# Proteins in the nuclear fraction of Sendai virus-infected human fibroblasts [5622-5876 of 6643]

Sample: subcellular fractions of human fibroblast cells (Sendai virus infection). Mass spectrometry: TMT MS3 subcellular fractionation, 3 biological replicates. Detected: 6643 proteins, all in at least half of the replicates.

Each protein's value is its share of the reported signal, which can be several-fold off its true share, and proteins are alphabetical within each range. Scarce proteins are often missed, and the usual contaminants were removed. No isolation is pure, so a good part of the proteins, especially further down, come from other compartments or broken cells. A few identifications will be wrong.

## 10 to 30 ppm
- AAGAB – Alpha- and gamma-adaptin-binding protein p34 [Q6PD74]	known location: cytoplasm and cytosol
- ABCC5 – ATP-binding cassette sub-family C member 5 [O15440]	known location: basolateral cell membrane and Golgi
- ACTBL2 – Beta-actin-like protein 2 [Q562R1]	known location: cytoplasm and cytoskeleton
- ACYP1 – Acylphosphatase-1 [P07311]
- ADAM19 – Disintegrin and metalloproteinase domain-containing protein 19 [Q9H013]	known location: membrane
- ADAT1 – tRNA-specific adenosine deaminase 1 [Q9BUB4]
- ADCY9 – Adenylate cyclase type 9 [O60503]	known location: cell membrane
- ADO – 2-aminoethanethiol dioxygenase [Q96SZ5]
- AEBP2 – Zinc finger protein AEBP2 [Q6ZN18]	known location: nucleus
- AGPAT2 – 1-acyl-sn-glycerol-3-phosphate acyltransferase beta [O15120]	known location: endoplasmic reticulum
- AK6 – Adenylate kinase isoenzyme 6 [Q9Y3D8]	known location: cytoplasm and nucleus
- AKT1S1 – Proline-rich AKT1 substrate 1 [Q96B36]	known location: cytoplasm and cytosol
- AKT3 – RAC-gamma serine/threonine-protein kinase [Q9Y243]	known location: nucleus and cytoplasm
- ALG13 – UDP-N-acetylglucosamine transferase subunit ALG13 [Q9NP73]	known location: endoplasmic reticulum
- ALPL – Alkaline phosphatase, tissue-nonspecific isozyme [P05186]	known location: cell membrane and extracellular vesicle membrane
- AMIGO2 – Amphoterin-induced protein 2 [Q86SJ2]	known location: cell membrane and nucleus
- ANKRD26 – Ankyrin repeat domain-containing protein 26 [Q9UPS8]
- AP3M2 – AP-3 complex subunit mu-2 [P53677]	known location: Golgi and cytoplasmic vesicle membrane
- AP5Z1 – AP-5 complex subunit zeta-1 [O43299]	known location: cytoplasm and nucleus
- APBA1 – Amyloid-beta A4 precursor protein-binding family A member 1 [Q02410]	known location: cytoplasm and perinuclear region
- APOBEC3C – DNA dC->dU-editing enzyme APOBEC-3C [Q9NRW3]	known location: nucleus and cytoplasm
- ASF1A – Histone chaperone ASF1A [Q9Y294]	known location: nucleus and chromosome
- ATP11A – Phospholipid-transporting ATPase IH [P98196]	known location: cell membrane and early endosome
- ATP5F1E – ATP synthase F(1) complex subunit epsilon, mitochondrial [P56381]	known location: mitochondrion
- BDH2 – Dehydrogenase/reductase SDR family member 6 [Q9BUT1]	known location: cytoplasm
- BID – BH3-interacting domain death agonist [P55957]	known location: cytoplasm and mitochondrion
- BNIP2 – BCL2/adenovirus E1B 19 kDa protein-interacting protein 2 [Q12982]	known location: cytoplasm and perinuclear region
- BOD1 – Biorientation of chromosomes in cell division protein 1 [Q96IK1]	known location: cytoplasm and cytoskeleton
- BRAF – Serine/threonine-protein kinase B-raf [P15056]	known location: nucleus and cytoplasm
- BTG3 – Protein BTG3 [Q14201]
- C12orf57 – Protein C10 [Q99622]	known location: cytoplasm
- C2orf69 – Mitochondrial protein C2orf69 [Q8N8R5]	known location: mitochondrion
- CALHM2 – Calcium homeostasis modulator protein 2 [Q9HA72]	known location: cell membrane
- CD320 – CD320 antigen [Q9NPF0]	known location: cell membrane
- CDC25B – M-phase inducer phosphatase 2 [P30305]	known location: cytoplasm and cytoskeleton
- CDC42EP2 – Cdc42 effector protein 2 [O14613]	known location: endomembrane system and cytoplasm
- CDK16 – Cyclin-dependent kinase 16 [Q00536]	known location: cytoplasm and cytoplasmic vesicle
- CDT1 – DNA replication factor Cdt1 [Q9H211]	known location: nucleus and chromosome
- CENPS – Centromere protein S [Q8N2Z9]	known location: nucleus and chromosome
- CEP85 – Centrosomal protein of 85 kDa [Q6P2H3]	known location: cytoplasm and cytoskeleton
- CHCHD6 – MICOS complex subunit MIC25 [Q9BRQ6]	known location: mitochondrion
- CLN5 – Bis(monoacylglycero)phosphate synthase CLN5 [O75503]	known location: lysosome and membrane
- CLNS1A – Methylosome subunit pICln [P54105]	known location: cytoplasm and cytosol
- CMTM3 – CKLF-like MARVEL transmembrane domain-containing protein 3 [Q96MX0]	known location: membrane
- COLEC12 – Collectin-12 [Q5KU26]	known location: membrane
- COMMD5 – COMM domain-containing protein 5 [Q9GZQ3]	known location: cytoplasm and nucleus
- COPZ2 – Coatomer subunit zeta-2 [Q9P299]	known location: cytoplasm and endoplasmic reticulum
- COX17 – Cytochrome c oxidase copper chaperone [Q14061]	known location: mitochondrion and cytoplasm
- CRBN – Protein cereblon [Q96SW2]	known location: cytoplasm and nucleus
- CSNK1D – Casein kinase I isoform delta [P48730]	known location: cytoplasm and nucleus
- CSRP3 – Cysteine and glycine-rich protein 3 [P50461]	known location: nucleus and cytoplasm
- CUEDC1 – CUE domain-containing protein 1 [Q9NWM3]
- CYBA – Cytochrome b-245 light chain [P13498]	known location: cell membrane
- CYGB – Cytoglobin [Q8WWM9]	known location: cytoplasm and nucleus
- DCAF15 – DDB1- and CUL4-associated factor 15 [Q66K64]
- DDI2 – Protein DDI1 homolog 2 [Q5TDH0]	known location: cytoplasm and cytosol
- DERL1 – Derlin-1 [Q9BUN8]	known location: endoplasmic reticulum
- DGKZ – Diacylglycerol kinase zeta [Q13574]	known location: nucleus and cytoplasm
- DHDDS – Dehydrodolichyl diphosphate synthase complex subunit DHDDS [Q86SQ9]	known location: endoplasmic reticulum
- DMAC2 – Distal membrane-arm assembly complex protein 2 [Q9NW81]	known location: mitochondrion
- DNAJB5 – DnaJ homolog subfamily B member 5 [O75953]
- DNASE1L1 – Deoxyribonuclease-1-like 1 [P49184]	known location: endoplasmic reticulum
- DOCK6 – Dedicator of cytokinesis protein 6 [Q96HP0]	known location: cytoplasm and perinuclear region
- DVL3 – Segment polarity protein dishevelled homolog DVL-3 [Q92997]	known location: cytoplasm
- DYNLT1 – Dynein light chain Tctex-type 1 [P63172]	known location: Golgi and cytoplasm
- EFCAB14 – EF-hand calcium-binding domain-containing protein 14 [O75071]
- EMILIN2 – EMILIN-2 [Q9BXX0]	known location: secreted and extracellular space
- EPB41L1 – Band 4.1-like protein 1 [Q9H4G0]	known location: cytoplasm and cytoskeleton
- EPC2 – Enhancer of polycomb homolog 2 [Q52LR7]	known location: nucleus
- ERICH1 – Glutamate-rich protein 1 [Q86X53]
- ETS2 – Protein C-ets-2 [P15036]	known location: nucleus
- EXTL2 – Exostosin-like 2 [Q9UBQ6]	known location: endoplasmic reticulum and secreted
- EZH1 – Histone-lysine N-methyltransferase EZH1 [Q92800]	known location: nucleus
- F13A1 – Coagulation factor XIII A chain [P00488]	known location: cytoplasm and secreted
- FAIM – Fas apoptotic inhibitory molecule 1 [Q9NVQ4]	known location: cytoplasm
- FAM193B – Protein FAM193B [Q96PV7]	known location: cytoplasm and nucleus
- FAM234B – Protein FAM234B [A2RU67]	known location: membrane and Golgi
- FAM83G – Protein FAM83G [A6ND36]	known location: cytoplasm and cytosol
- FBXO9 – F-box only protein 9 [Q9UK97]	known location: cytoplasm
- FDX2 – Ferredoxin-2, mitochondrial [Q6P4F2]	known location: mitochondrion
- FEZ2 – Fasciculation and elongation protein zeta-2 [Q9UHY8]
- FKBP1A – Peptidyl-prolyl cis-trans isomerase FKBP1A [P62942]	known location: cytoplasm and cytosol
- FNTB – Protein farnesyltransferase subunit beta [P49356]
- FRMD8 – FERM domain-containing protein 8 [Q9BZ67]	known location: cytoplasm and cytosol
- GALNT3 – Polypeptide N-acetylgalactosaminyltransferase 3 [Q14435]	known location: Golgi
- GAS2L1 – GAS2-like protein 1 [Q99501]	known location: cytoplasm and cytoskeleton
- GET1 – Guided entry of tail-anchored proteins factor 1 [O00258]	known location: endoplasmic reticulum
- GOLPH3L – Golgi phosphoprotein 3-like [Q9H4A5]	known location: Golgi
- GOLT1B – Vesicle transport protein GOT1B [Q9Y3E0]	known location: Golgi
- GPR180 – Integral membrane protein GPR180 [Q86V85]	known location: membrane
- GPSM2 – G-protein-signaling modulator 2 [P81274]	known location: cytoplasm and cell cortex
- GSTCD – Glutathione S-transferase C-terminal domain-containing protein [Q8NEC7]	known location: cytoplasm
- GSTZ1 – Maleylacetoacetate isomerase [O43708]	known location: cytoplasm
- HAUS5 – HAUS augmin-like complex subunit 5 [O94927]	known location: cytoplasm and cytoskeleton
- HECW2 – E3 ubiquitin-protein ligase HECW2 [Q9P2P5]	known location: cytoplasm and cytoskeleton
- HINT3 – Adenosine 5'-monophosphoramidase HINT3 [Q9NQE9]	known location: cytoplasm and nucleus
- HMGXB3 – HMG domain-containing protein 3 [Q12766]	known location: nucleus
- HYPK – Huntingtin-interacting protein K [Q9NX55]	known location: nucleus and cytoplasm
- ID3 – DNA-binding protein inhibitor ID-3 [Q02535]	known location: nucleus
- IFT122 – Intraflagellar transport protein 122 homolog [Q9HBG6]	known location: cell projection and cilium
- IGSF8 – Immunoglobulin superfamily member 8 [Q969P0]	known location: cell membrane
- IL7R – Interleukin-7 receptor subunit alpha [P16871]	known location: cell membrane and secreted
- IQSEC2 – IQ motif and SEC7 domain-containing protein 2 [Q5JU85]	known location: cytoplasm
- KCTD3 – BTB/POZ domain-containing protein KCTD3 [Q9Y597]	known location: cell membrane
- KDM3A – Lysine-specific demethylase 3A [Q9Y4C1]	known location: cytoplasm and nucleus
- KIAA0930 – Uncharacterized protein KIAA0930 [Q6ICG6]
- KIF3C – Kinesin-like protein KIF3C [O14782]	known location: cytoplasm and cytoskeleton
- KITLG – Kit ligand [P21583]	known location: cell membrane and cytoplasm
- KLHDC4 – Kelch domain-containing protein 4 [Q8TBB5]
- KMT2E – Inactive histone-lysine N-methyltransferase 2E [Q8IZD2]	known location: chromosome and cytoplasm
- KXD1 – KxDL motif-containing protein 1 [Q9BQD3]	known location: lysosome
- LAMTOR3 – Ragulator complex protein LAMTOR3 [Q9UHA4]	known location: late endosome membrane
- LDLRAP1 – Low density lipoprotein receptor adapter protein 1 [Q5SW96]	known location: cytoplasm
- LGALS3BP – Galectin-3-binding protein [Q08380]	known location: secreted and extracellular space
- LPIN2 – Phosphatidate phosphatase LPIN2 [Q92539]	known location: nucleus and cytoplasm
- LRR1 – Leucine-rich repeat protein 1 [Q96L50]	known location: nucleus
- LTBP2 – Latent-transforming growth factor beta-binding protein 2 [Q14767]	known location: secreted and extracellular space
- LYSMD3 – LysM and putative peptidoglycan-binding domain-containing protein 3 [Q7Z3D4]	known location: cell membrane and Golgi
- LYST – Lysosomal-trafficking regulator [Q99698]	known location: cytoplasm
- MAP3K5 – Mitogen-activated protein kinase kinase kinase 5 [Q99683]	known location: cytoplasm and endoplasmic reticulum
- MAST4 – Microtubule-associated serine/threonine-protein kinase 4 [O15021]	known location: cytoplasm
- MBTPS1 – Membrane-bound transcription factor site-1 protease [Q14703]	known location: endoplasmic reticulum and Golgi
- METTL2A – tRNA N(3)-cytidine methyltransferase METTL2A [Q96IZ6]	known location: cytoplasm
- MICU3 – Calcium uptake protein 3, mitochondrial [Q86XE3]	known location: mitochondrion
- MIEN1 – Migration and invasion enhancer 1 [Q9BRT3]	known location: cytoplasm and cytosol
- MIER2 – Mesoderm induction early response protein 2 [Q8N344]	known location: nucleus
- MIF4GD – MIF4G domain-containing protein [A9UHW6]	known location: cytoplasm and nucleus
- MIS18A – Protein Mis18-alpha [Q9NYP9]	known location: nucleus and chromosome
- MITD1 – MIT domain-containing protein 1 [Q8WV92]	known location: late endosome membrane and midbody
- MMADHC – Cobalamin trafficking protein CblD [Q9H3L0]	known location: cytoplasm and mitochondrion
- MPP2 – MAGUK p55 subfamily member 2 [Q14168]	known location: cytoplasm and cytoskeleton
- MRPL34 – Large ribosomal subunit protein bL34m [Q9BQ48]	known location: mitochondrion
- MRPS24 – Small ribosomal subunit protein uS3m [Q96EL2]	known location: mitochondrion
- MRTFA – Myocardin-related transcription factor A [Q969V6]	known location: cytoplasm and nucleus
- MSANTD2 – Myb/SANT-like DNA-binding domain-containing protein 2 [Q6P1R3]
- MSL3 – MSL complex subunit 3 [Q8N5Y2]	known location: nucleus
- MTNAP1 – Mitochondrial nucleoid-associated protein 1 [Q9BSJ5]	known location: mitochondrion
- MYADM – Myeloid-associated differentiation marker [Q96S97]	known location: membrane
- NAALADL2 – Inactive N-acetylated-alpha-linked acidic dipeptidase-like protein 2 [Q58DX5]	known location: membrane
- NACC2 – Nucleus accumbens-associated protein 2 [Q96BF6]	known location: nucleus
- NAGPA – N-acetylglucosamine-1-phosphodiester alpha-N-acetylglucosaminidase [Q9UK23]	known location: Golgi
- NANP – N-acylneuraminate-9-phosphatase [Q8TBE9]
- NAT14 – Probable N-acetyltransferase 14 [Q8WUY8]	known location: membrane
- NCKAP5L – Nck-associated protein 5-like [Q9HCH0]	known location: cytoplasm and cytoskeleton
- NCKIPSD – NCK-interacting protein with SH3 domain [Q9NZQ3]	known location: nucleus
- NDUFAF3 – NADH dehydrogenase [ubiquinone] 1 alpha subcomplex assembly factor 3 [Q9BU61]	known location: nucleus and mitochondrion
- NFYB – Nuclear transcription factor Y subunit beta [P25208]	known location: nucleus
- NHSL1 – NHS-like protein 1 [Q5SYE7]
- NOPCHAP1 – NOP protein chaperone 1 [Q8N5I9]	known location: nucleus
- NRBF2 – Nuclear receptor-binding factor 2 [Q96F24]	known location: nucleus and cytoplasm
- NTMT1 – N-terminal Xaa-Pro-Lys N-methyltransferase 1 [Q9BV86]	known location: nucleus
- NUDT16 – U8 snoRNA-decapping enzyme [Q96DE0]	known location: nucleus and nucleoplasm
- NUS1 – Dehydrodolichyl diphosphate synthase complex subunit NUS1 [Q96E22]	known location: endoplasmic reticulum
- OTULINL – Inactive ubiquitin thioesterase OTULINL [Q9NUU6]	known location: cytoplasm and endoplasmic reticulum
- PARL – Presenilin-associated rhomboid-like protein, mitochondrial [Q9H300]	known location: mitochondrion and nucleus
- PCBD2 – Pterin-4-alpha-carbinolamine dehydratase 2 [Q9H0N5]
- PDLIM2 – PDZ and LIM domain protein 2 [Q96JY6]	known location: cytoplasm and nucleus
- PDRG1 – p53 and DNA damage-regulated protein 1 [Q9NUG6]	known location: cytoplasm
- PEX5 – Peroxisomal targeting signal 1 receptor [P50542]	known location: cytoplasm and cytosol
- PHACTR2 – Phosphatase and actin regulator 2 [O75167]	known location: membrane
- PIGA – Phosphatidylinositol N-acetylglucosaminyltransferase subunit A [P37287]	known location: endoplasmic reticulum
- PIP4P2 – Type 2 phosphatidylinositol 4,5-bisphosphate 4-phosphatase [Q8N4L2]	known location: late endosome membrane and lysosome
- PITPNM1 – Membrane-associated phosphatidylinositol transfer protein 1 [O00562]	known location: cytoplasm and Golgi
- PLCXD3 – PI-PLC X domain-containing protein 3 [Q63HM9]	known location: cytoplasm
- PLD1 – Phospholipase D1 [Q13393]	known location: cytoplasm and perinuclear region
- PLEKHA4 – Pleckstrin homology domain-containing family A member 4 [Q9H4M7]	known location: cytoplasm and membrane
- PLEKHF2 – Pleckstrin homology domain-containing family F member 2 [Q9H8W4]	known location: early endosome membrane and endoplasmic reticulum
- PLEKHM1 – Pleckstrin homology domain-containing family M member 1 [Q9Y4G2]	known location: autolysosome membrane and endosome membrane
- PLEKHM2 – Pleckstrin homology domain-containing family M member 2 [Q8IWE5]	known location: cytoplasm and lysosome
- PLSCR1 – Phospholipid scramblase 1 [O15162]	known location: cell membrane and nucleus
- PLSCR3 – Phospholipid scramblase 3 [Q9NRY6]	known location: mitochondrion and nucleus
- PPL – Periplakin [O60437]	known location: cell junction and desmosome
- PPP1R37 – Protein phosphatase 1 regulatory subunit 37 [O75864]
- PPP6R2 – Serine/threonine-protein phosphatase 6 regulatory subunit 2 [O75170]	known location: cytoplasm
- PRKCE – Protein kinase C epsilon type [Q02156]	known location: cytoplasm and cytoskeleton
- PRR5L – Proline-rich protein 5-like [Q6MZQ0]
- PSEN1 – Presenilin-1 [P49768]	known location: endoplasmic reticulum and Golgi
- PSMG3 – Proteasome assembly chaperone 3 [Q9BT73]
- RAB3IL1 – Guanine nucleotide exchange factor for Rab-3A [Q8TBN0]
- RABAC1 – Prenylated Rab acceptor protein 1 [Q9UI14]	known location: cell membrane and cytoplasm
- RABGAP1L – Rab GTPase-activating protein 1-like [Q5R372]	known location: cytoplasmic vesicle and early endosome
- RANBP10 – Ran-binding protein 10 [Q6VN20]	known location: cytoplasm and cytosol
- RCAN1 – Calcipressin-1 [P53805]
- RELL1 – RELT-like protein 1 [Q8IUW5]	known location: cell membrane
- RFT1 – Man(5)GlcNAc(2)-PP-dolichol translocation protein RFT1 [Q96AA3]	known location: endoplasmic reticulum
- RIOK3 – Serine/threonine-protein kinase RIO3 [O14730]	known location: cytoplasm
- RNF115 – E3 ubiquitin-protein ligase RNF115 [Q9Y4L5]	known location: cytoplasm and nucleus
- RNF126 – E3 ubiquitin-protein ligase RNF126 [Q9BV68]	known location: cytoplasm and nucleus
- RNF13 – E3 ubiquitin-protein ligase RNF13 [O43567]	known location: endoplasmic reticulum and late endosome membrane
- RNF34 – E3 ubiquitin-protein ligase RNF34 [Q969K3]	known location: cell membrane and endomembrane system
- ROR1 – Inactive tyrosine-protein kinase transmembrane receptor ROR1 [Q01973]	known location: membrane and cell projection
- RPL36AL – Ribosomal protein eL42-like [Q969Q0]	known location: cytoplasm
- SCARA3 – Scavenger receptor class A member 3 [Q6AZY7]	known location: endoplasmic reticulum and Golgi
- SCLT1 – Sodium channel and clathrin linker 1 [Q96NL6]	known location: cytoplasm and cytoskeleton
- SCLY – Selenocysteine lyase [Q96I15]	known location: cytoplasm and cytosol
- SELENOK – Selenoprotein K [Q9Y6D0]	known location: endoplasmic reticulum and cell membrane
- SERINC1 – Serine incorporator 1 [Q9NRX5]	known location: endoplasmic reticulum
- SERINC3 – Serine incorporator 3 [Q13530]	known location: cell membrane and Golgi
- SH3BP5L – SH3 domain-binding protein 5-like [Q7L8J4]
- SIDT2 – SID1 transmembrane family member 2 [Q8NBJ9]	known location: lysosome and cell membrane
- SIK3 – Serine/threonine-protein kinase SIK3 [Q9Y2K2]	known location: cytoplasm
- SLC17A5 – Sialin [Q9NRA2]	known location: basolateral cell membrane and cytoplasmic vesicle
- SLC20A1 – Sodium-dependent phosphate transporter 1 [Q8WUM9]	known location: cell membrane
- SLC25A32 – Solute carrier family 25 member 32 [Q9H2D1]	known location: mitochondrion
- SLC6A6 – Sodium- and chloride-dependent taurine transporter [P31641]	known location: cell membrane
- SLC7A2 – Cationic amino acid transporter 2 [P52569]	known location: cell membrane
- SMAD5 – Mothers against decapentaplegic homolog 5 [Q99717]	known location: cytoplasm and nucleus
- SNCA – Alpha-synuclein [P37840]	known location: cytoplasm and membrane
- SORT1 – Sortilin [Q99523]	known location: Golgi and endosome membrane
- SPG11 – Spatacsin [Q96JI7]	known location: cytoplasm and cytosol
- SREBF2 – Sterol regulatory element-binding protein 2 [Q12772]	known location: endoplasmic reticulum and Golgi
- SSH3 – Protein phosphatase Slingshot homolog 3 [Q8TE77]	known location: cytoplasm and cytoskeleton
- STK17A – Serine/threonine-protein kinase 17A [Q9UEE5]	known location: nucleus
- STK17B – Serine/threonine-protein kinase 17B [O94768]	known location: nucleus and cell membrane
- STOML1 – Stomatin-like protein 1 [Q9UBI4]	known location: membrane and late endosome membrane
- TASP1 – Threonine aspartase 1 [Q9H6P5]
- TBPL2 – TATA box-binding protein-like 2 [Q6SJ96]	known location: cytoplasm and nucleus
- TCTN3 – Tectonic-3 [Q6NUS6]	known location: membrane
- TENT4A – Terminal nucleotidyltransferase 4A [Q5XG87]	known location: cytoplasm and nucleus
- TFAP4 – Transcription factor AP-4 [Q01664]	known location: nucleus
- TMEM168 – Transmembrane protein 168 [Q9H0V1]	known location: nucleus
- TMEM181 – Transmembrane protein 181 [Q9P2C4]	known location: membrane
- TMEM51 – Transmembrane protein 51 [Q9NW97]	known location: membrane
- TMTC1 – Protein O-mannosyl-transferase TMTC1 [Q8IUR5]	known location: membrane and endoplasmic reticulum
- TNFRSF1A – Tumor necrosis factor receptor superfamily member 1A [P19438]	known location: cell membrane and Golgi
- TOX2 – TOX high mobility group box family member 2 [Q96NM4]	known location: nucleus
- TRADD – Tumor necrosis factor receptor type 1-associated DEATH domain protein [Q15628]	known location: nucleus and cytoplasm
- TRAF6 – TNF receptor-associated factor 6 [Q9Y4K3]	known location: cytoplasm and cell cortex
- TRMT61B – tRNA (adenine(58)-N(1))-methyltransferase, mitochondrial [Q9BVS5]	known location: mitochondrion
- TRNAU1AP – tRNA selenocysteine 1-associated protein 1 [Q9NX07]	known location: nucleus and cytoplasm
- TRO – Trophinin [Q12816]
- TTC39C – Tetratricopeptide repeat protein 39C [Q8N584]
- TUFT1 – Tuftelin [Q9NNX1]	known location: secreted
- UBAP1 – Ubiquitin-associated protein 1 [Q9NZ09]	known location: cytoplasm and cytosol
- UBE2A – Ubiquitin-conjugating enzyme E2 A [P49459]	known location: late endosome and lysosome
- UBE2D3 – Ubiquitin-conjugating enzyme E2 D3 [P61077]	known location: cell membrane and endosome membrane
- UBE2T – Ubiquitin-conjugating enzyme E2 T [Q9NPD8]	known location: nucleus
- UBE2V2 – Ubiquitin-conjugating enzyme E2 variant 2 [Q15819]
- UQCC3 – Ubiquinol-cytochrome-c reductase complex assembly factor 3 [Q6UW78]	known location: mitochondrion
- VANGL1 – Vang-like protein 1 [Q8TAA9]	known location: cell membrane
- VKORC1 – Vitamin K epoxide reductase complex subunit 1 [Q9BQB6]	known location: endoplasmic reticulum
- VMP1 – Vacuole membrane protein 1 [Q96GC9]	known location: endoplasmic reticulum and cell membrane
- VPS37C – Vacuolar protein sorting-associated protein 37C [A5D8V6]	known location: late endosome membrane
- WDR13 – WD repeat-containing protein 13 [Q9H1Z4]	known location: nucleus
- WWP1 – NEDD4-like E3 ubiquitin-protein ligase WWP1 [Q9H0M0]	known location: cytoplasm and cell membrane
- XIAP – E3 ubiquitin-protein ligase XIAP [P98170]	known location: cytoplasm and nucleus
- XPO6 – Exportin-6 [Q96QU8]	known location: nucleus and cytoplasm
- YBEY – Endoribonuclease YbeY [P58557]	known location: nucleus
- ZFAND1 – AN1-type zinc finger protein 1 [Q8TCF1]	known location: cytoplasm and stress granule
- ZFAND3 – AN1-type zinc finger protein 3 [Q9H8U3]
- ZFHX4 – Zinc finger homeobox protein 4 [Q86UP3]	known location: nucleus
- ZFYVE26 – Zinc finger FYVE domain-containing protein 26 [Q68DK2]	known location: cytoplasm and cytoskeleton
- ZHX2 – Zinc fingers and homeoboxes protein 2 [Q9Y6X8]	known location: nucleus
- ZNF316 – Zinc finger protein 316 [A6NFI3]	known location: nucleus
- ZYG11B – Protein zyg-11 homolog B [Q9C0D3]	known location: cytoplasm